== LOC100282190, Pyrophosphate--fructose 6-phosphate 1-phosphotransferase subunit beta, Zea mays ==

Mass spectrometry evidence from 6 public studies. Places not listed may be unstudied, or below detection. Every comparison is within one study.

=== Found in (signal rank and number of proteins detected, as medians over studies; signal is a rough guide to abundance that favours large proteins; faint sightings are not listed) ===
  root (Zea mays with Herbaspirillum seropedicae) [#210 of 1000 (1 study)]
  embryo [#370 of 1700 (1 study)]
  root [#430 of 1600 (4 studies, 95 to 520)]
  leaf [#560 of 1500 (1 study)]
  callus [#660 of 1400 (1 study)]

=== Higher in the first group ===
  leaves of popcorn maize seedlings of the osmotic-tolerant inbred line 1824-2 | PEG osmotic stress vs control in tolerant line | 1.6× (n=3)

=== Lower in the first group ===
  callus induced in culture from immature zygotic embryos of maize Tuxpeño VS-535 vs immature zygotic embryos of maize Tuxpeño VS-535 | callus induced from immature embryo (one month) vs immature embryo | 1.8× (n=3)